## PS 36:3

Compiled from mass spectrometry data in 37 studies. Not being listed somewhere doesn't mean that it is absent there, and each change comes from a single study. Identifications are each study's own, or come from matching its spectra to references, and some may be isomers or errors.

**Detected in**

- head (Drosophila melanogaster)  3 studies
- kidney (Mus musculus)  3 studies
- sciatic nerve (Mus musculus)  3 studies
- blood plasma (Homo sapiens)  2 studies
- basal ganglia (Mus musculus)  2 studies
- cerebellum (Mus musculus)  2 studies
- cerebral cortex (Mus musculus)  2 studies
- hippocampus (Mus musculus)  2 studies
- hypothalamus (Mus musculus)  2 studies
- medulla (Mus musculus)  2 studies
- midbrain (Mus musculus)  2 studies
- olfactory bulb (Mus musculus)  2 studies
- pons (Mus musculus)  2 studies
- thalamus (Mus musculus)  2 studies
- eggs (Aedes albopictus)  1 study
- leaf (Arabidopsis thaliana)  1 study
- root (Arabidopsis thaliana)  1 study
- fruit (Fragaria x ananassa)  1 study
- whole body (Haemonchus contortus)  1 study
- white adipose tissue (Homo sapiens)  1 study
- Huh7 cells (Homo sapiens)  1 study
- Huh-7 Lok cells (Homo sapiens)  1 study
- subcutaneous adipose tissue (Homo sapiens)  1 study
- GSC 8-11 cells (Homo sapiens)  1 study
- skeletal muscle (Homo sapiens)  1 study
- muscle (Homo sapiens)  1 study
- liver (Homo sapiens)  1 study
- BT-549 cells (Homo sapiens)  1 study
- hepatocytes (Homo sapiens)  1 study
- brain organoids (Homo sapiens)  1 study
- adipose stem cells (Homo sapiens)  1 study
- MIA PaCa-2 cells (Homo sapiens)  1 study
- glioblastoma stem cells (Homo sapiens)  1 study
- leaf (Lactuca sativa)  1 study
- fruit (Malus domestica)  1 study
- adrenal gland (Mus musculus)  1 study
- ear skin (Mus musculus)  1 study
- small intestine (Mus musculus)  1 study
- testis (Mus musculus)  1 study
- retina (Mus musculus)  1 study
- blood plasma (Mus musculus)  1 study
- dorsal root ganglion (Mus musculus)  1 study
- epididymal adipose tissue (Mus musculus)  1 study
- skeletal muscle (Mus musculus)  1 study
- cortical neurons (Mus musculus)  1 study
- brain (Mus musculus)  1 study
- spinal cord (Mus musculus)  1 study
- blood serum (Mus musculus)  1 study
- liver (Mus musculus)  1 study
- bone marrow myeloid cells (Mus musculus)  1 study
- leaf (Ocimum basilicum)  1 study
- blood plasma (Rattus norvegicus)  1 study
- blood serum (Rattus norvegicus)  1 study
- fruit (Solanum lycopersicum)  1 study

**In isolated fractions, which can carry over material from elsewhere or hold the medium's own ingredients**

- corpus luteum, lipid droplets (Bos taurus)  1 study

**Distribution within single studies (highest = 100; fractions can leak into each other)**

- Mus musculus: cerebellum 100, medulla 69, pons 56, olfactory bulb 55, down to basal ganglia 38

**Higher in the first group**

- brain of 8-10 week old male C57BL/6J mice; Fads2 knockout vs wild type: 2× (n=3)
- brain of Plp1-iCKO-Myrf mice; Cre-positive (Myrf loss) vs Cre-negative, 6 weeks after tamoxifen: 2× (n=3)
- human BT-549 breast cancer cells; eleostearic acid (25 µM, 8 h) vs vehicle, both with non-targeting siRNA: 2.7× (n=3)
- human BT-549 breast cancer cells; eleostearic acid (25 µM, 8 h) vs vehicle, both with ACSL1 siRNA: 2.1× (n=3)
- ear skin of 8-10 week old male C57BL/6J mice; Fads2 knockout vs wild type: 1.7× (n=3)
- spinal cord of Plp1-iCKO-Myrf mice; Cre-positive (Myrf loss) vs Cre-negative, 12 weeks after tamoxifen: 1.9× (n=5)

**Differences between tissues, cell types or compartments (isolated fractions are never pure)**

- brain regions of 92-week-old wild-type C57BL/6N mice; cerebellum vs cerebral cortex: 1.6× higher (n=16)